**C4B63_78g33 – NAD(P)-binding domain-containing protein, Trypanosoma cruzi**

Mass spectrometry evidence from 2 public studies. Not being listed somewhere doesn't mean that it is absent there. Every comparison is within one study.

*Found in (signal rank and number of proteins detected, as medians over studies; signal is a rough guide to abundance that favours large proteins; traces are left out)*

  cultured cells (Trypanosoma cruzi with Rattus norvegicus): rank 680 of 3100 (1 study)
  cultured cells: rank 710 of 3200 (1 study)
  trypomastigotes: rank 1300 of 2300 (1 study)